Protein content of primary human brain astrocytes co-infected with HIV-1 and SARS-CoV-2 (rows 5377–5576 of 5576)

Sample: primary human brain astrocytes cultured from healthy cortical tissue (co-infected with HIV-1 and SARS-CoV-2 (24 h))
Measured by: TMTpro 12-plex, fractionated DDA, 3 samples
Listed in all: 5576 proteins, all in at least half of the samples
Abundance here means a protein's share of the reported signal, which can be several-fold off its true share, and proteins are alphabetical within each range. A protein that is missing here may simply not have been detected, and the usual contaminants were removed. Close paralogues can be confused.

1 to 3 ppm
AACS – Acetoacetyl-CoA synthetase
AADAT – Kynurenine/alpha-aminoadipate aminotransferase, mitochondrial
AAR2 – Protein AAR2 homolog
AFG1L – AFG1-like ATPase
ALS2 – Alsin
AMFR – E3 ubiquitin-protein ligase AMFR
ANAPC4 – Anaphase-promoting complex subunit 4
ANO8 – Anoctamin-8
ARAF – Serine/threonine-protein kinase A-Raf
ATG4B – Cysteine protease ATG4B
ATP11B – Phospholipid-transporting ATPase IF
BABAM2 – BRISC and BRCA1-A complex member 2
BTN3A2 – Butyrophilin subfamily 3 member A2
C1R – Complement C1r subcomponent
CAND2 – Cullin-associated NEDD8-dissociated protein 2
CARMIL1 – F-actin-uncapping protein LRRC16A
CDK16 – Cyclin-dependent kinase 16
CDR2L – Cerebellar degeneration-related protein 2-like
CDYL – Chromodomain Y-like protein
CEP290 – Centrosomal protein of 290 kDa
CIAO3 – Cytosolic iron-sulfur assembly component 3
CIB1 – Calcium and integrin-binding protein 1
CLCN6 – H(+)/Cl(-) exchange transporter 6
CNNM2 – Metal transporter CNNM2
CNST – Consortin
COL2A1 – Collagen alpha-1(II) chain
CORO2A – Coronin-2A
CPNE4 – Copine-4
CRACD – Capping protein-inhibiting regulator of actin dynamics
CTNND2 – Catenin delta-2
DAB2IP – Disabled homolog 2-interacting protein
DCLK2 – Serine/threonine-protein kinase DCLK2
DDX60L – Probable ATP-dependent RNA helicase DDX60-like
DENND11 – DENN domain-containing protein 11
DENND5B – DENN domain-containing protein 5B
DIAPH3 – Protein diaphanous homolog 3
DNM3 – Dynamin-3
DOCK3 – Dedicator of cytokinesis protein 3
DPP8 – Dipeptidyl peptidase 8
E2F3 – Transcription factor E2F3
ELAVL4 – ELAV-like protein 4
ELN – Elastin
ELP2 – Elongator complex protein 2
ENTPD4 – Ectonucleoside triphosphate diphosphohydrolase 4
EP400 – E1A-binding protein p400
EPHA4 – Ephrin type-A receptor 4
EVI5L – EVI5-like protein
EZH2 – Histone-lysine N-methyltransferase EZH2
FAT4 – Protocadherin Fat 4
FLCN – Folliculin
FOXG1 – Forkhead box protein G1
GALNT3 – Polypeptide N-acetylgalactosaminyltransferase 3
GATAD1 – GATA zinc finger domain-containing protein 1
GNAZ – Guanine nucleotide-binding protein G(z) subunit alpha
GNL3L – Guanine nucleotide-binding protein-like 3-like protein
GTPBP2 – GTP-binding protein 2
H3C1 – Histone H3.1
HCFC2 – Host cell factor 2
HERPUD1 – Homocysteine-responsive endoplasmic reticulum-resident ubiquitin-like domain member 1 protein
HIF1AN – Hypoxia-inducible factor 1-alpha inhibitor
HLA-E – HLA class I histocompatibility antigen, alpha chain E
HYI – Putative hydroxypyruvate isomerase
IDI1 – Isopentenyl-diphosphate Delta-isomerase 1
KCTD21 – BTB/POZ domain-containing protein KCTD21
KDM1B – Lysine-specific histone demethylase 2
KDM5A – Lysine-specific demethylase 5A
KIAA1671 – Uncharacterized protein KIAA1671
KLF12 – Krueppel-like factor 12
KMT2A – Histone-lysine N-methyltransferase 2A
MARK3 – MAP/microtubule affinity-regulating kinase 3
MEX3A – RNA-binding protein MEX3A
MOCS3 – Adenylyltransferase and sulfurtransferase MOCS3
MRM1 – rRNA methyltransferase 1, mitochondrial
MTERF3 – Transcription termination factor 3, mitochondrial
MTMR2 – Phosphatidylinositol-3,5-bisphosphate 3-phosphatase MTMR2
NAA40 – N-alpha-acetyltransferase 40
NEDD1 – Protein NEDD1
NEK7 – Serine/threonine-protein kinase Nek7
NOMO2 – BOS complex subunit NOMO2
OPLAH – 5-oxoprolinase
ORC3 – Origin recognition complex subunit 3
ORMDL3 – ORM1-like protein 3
OSBPL6 – Oxysterol-binding protein-related protein 6
OTUD6B – Deubiquitinase OTUD6B
PGK2 – Phosphoglycerate kinase 2
PGPEP1 – Pyroglutamyl-peptidase 1
PIGQ – Phosphatidylinositol N-acetylglucosaminyltransferase subunit Q
PLEKHA7 – Pleckstrin homology domain-containing family A member 7
PMS1 – PMS1 protein homolog 1
POM121 – Nuclear envelope pore membrane protein POM 121
PPP1CC – Serine/threonine-protein phosphatase PP1-gamma catalytic subunit
PPP1R14B – Protein phosphatase 1 regulatory subunit 14B
PRAG1 – Inactive tyrosine-protein kinase PRAG1
PRKD1 – Serine/threonine-protein kinase D1
PRKD2 – Serine/threonine-protein kinase D2
PYCARD – Apoptosis-associated speck-like protein containing a CARD
RAD54L2 – Helicase ARIP4
RHOQ – Rho-related GTP-binding protein RhoQ
SCRN3 – Secernin-3
SERAC1 – Protein SERAC1
SERPINB9 – Serpin B9
SH3D19 – SH3 domain-containing protein 19
SLC25A18 – Mitochondrial glutamate carrier 2
SLC4A8 – Electroneutral sodium bicarbonate exchanger 1
SLC7A2 – Cationic amino acid transporter 2
SPHK2 – Sphingosine kinase 2
STX2 – Syntaxin-2
SYDE1 – Rho GTPase-activating protein SYDE1
TBC1D2 – TBC1 domain family member 2A
TCAF1 – TRPM8 channel-associated factor 1
TCP11L1 – T-complex protein 11-like protein 1
TECPR2 – Tectonin beta-propeller repeat-containing protein 2
TMEM135 – Transmembrane protein 135
TMUB2 – Transmembrane and ubiquitin-like domain-containing protein 2
TNS2 – Tensin-2
TOP3B – DNA topoisomerase 3-beta-1
TRIM14 – Tripartite motif-containing protein 14
TRIM59 – Tripartite motif-containing protein 59
TRIT1 – tRNA dimethylallyltransferase
TRMT11 – tRNA (guanine(10)-N(2))-methyltransferase TRMT11
TSC22D1 – TSC22 domain family protein 1
TSEN34 – tRNA-splicing endonuclease subunit Sen34
UBE2L5 – Ubiquitin-conjugating enzyme E2 L5
UBE2L6 – Ubiquitin/ISG15-conjugating enzyme E2 L6
UBE2Q1 – Ubiquitin-conjugating enzyme E2 Q1
URI1 – Unconventional prefoldin RPB5 interactor 1
USF2 – Upstream stimulatory factor 2
USP34 – Ubiquitin carboxyl-terminal hydrolase 34
VPS37B – Vacuolar protein sorting-associated protein 37B
WASHC2C – WASH complex subunit 2C
WDR91 – WD repeat-containing protein 91
XIAP – E3 ubiquitin-protein ligase XIAP
ZBED1 – E3 SUMO-protein ligase ZBED1
ZNF217 – Zinc finger protein 217
ZNF233 – Zinc finger protein 233
ZNF83 – Zinc finger protein 83
ZZEF1 – Zinc finger ZZ-type and EF-hand domain-containing protein 1

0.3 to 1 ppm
ABRACL – Costars family protein ABRACL
ALDH1A3 – Retinaldehyde dehydrogenase 3
ALDH3B1 – Aldehyde dehydrogenase family 3 member B1
APOBEC3F – DNA dC->dU-editing enzyme APOBEC-3F
B4GALT5 – Beta-1,4-galactosyltransferase 5
CAMK2B – Calcium/calmodulin-dependent protein kinase type II subunit beta
CDK18 – Cyclin-dependent kinase 18
CLTCL1 – Clathrin heavy chain 2
CXCL3 – C-X-C motif chemokine 3
DAPK1 – Death-associated protein kinase 1
DDX19B – ATP-dependent RNA helicase DDX19B
DHX32 – Putative pre-mRNA-splicing factor ATP-dependent RNA helicase DHX32
DMWD – Dystrophia myotonica WD repeat-containing protein
DMXL2 – DmX-like protein 2
ERO1B – ERO1-like protein beta
FAT3 – Protocadherin Fat 3
FCSK – L-fucose kinase
FMNL1 – Formin-like protein 1
GGT2P – Inactive glutathione hydrolase 2
GNA12 – Guanine nucleotide-binding protein subunit alpha-12
GSTM1 – Glutathione S-transferase Mu 1
INTS8 – Integrator complex subunit 8
IPO8 – Importin-8
ITPRIPL2 – Inositol 1,4,5-trisphosphate receptor-interacting protein-like 2
KCTD1 – BTB/POZ domain-containing protein KCTD1
KMT2D – Histone-lysine N-methyltransferase 2D
LRP4 – Low-density lipoprotein receptor-related protein 4
LRP5 – Low-density lipoprotein receptor-related protein 5
LRP6 – Low-density lipoprotein receptor-related protein 6
LZTS1 – Leucine zipper putative tumor suppressor 1
LZTS2 – Leucine zipper putative tumor suppressor 2
MAP4K2 – Mitogen-activated protein kinase kinase kinase kinase 2
MYH13 – Myosin-13
NDEL1 – Nuclear distribution protein nudE-like 1
PABPC3 – Polyadenylate-binding protein 3
PIK3R1 – Phosphatidylinositol 3-kinase regulatory subunit alpha
RAB27B – Ras-related protein Rab-27B
REL – Proto-oncogene c-Rel
RGPD1 – RANBP2-like and GRIP domain-containing protein 1
RNF123 – E3 ubiquitin-protein ligase RNF123
RPLP0P6 – Putative ribosomal protein uL10-like
SAMD4A – Protein Smaug homolog 1
SETD9 – SET domain-containing protein 9
SNTB1 – Beta-1-syntrophin
SP140L – Nuclear body protein SP140-like protein
SRSF8 – Serine/arginine-rich splicing factor 8
STMN3 – Stathmin-3
TEAD2 – Transcriptional enhancer factor TEF-4
TEAD3 – Transcriptional enhancer factor TEF-5
TMTC1 – Protein O-mannosyl-transferase TMTC1
TUBAL3 – Tubulin alpha chain-like 3
TUBB4A – Tubulin beta-4A chain
UBP1 – Upstream-binding protein 1
USF1 – Upstream stimulatory factor 1
ZFYVE16 – Zinc finger FYVE domain-containing protein 16

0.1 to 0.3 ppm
ANK1 – Ankyrin-1
BRAT1 – Integrator complex assembly factor BRAT1
LIMK1 – LIM domain kinase 1
PCDHGB4 – Protocadherin gamma-B4
POM121C – Nuclear envelope pore membrane protein POM 121C
RAP2A – Ras-related protein Rap-2a
RUNX3 – Runt-related transcription factor 3
SPTLC3 – Serine palmitoyltransferase 3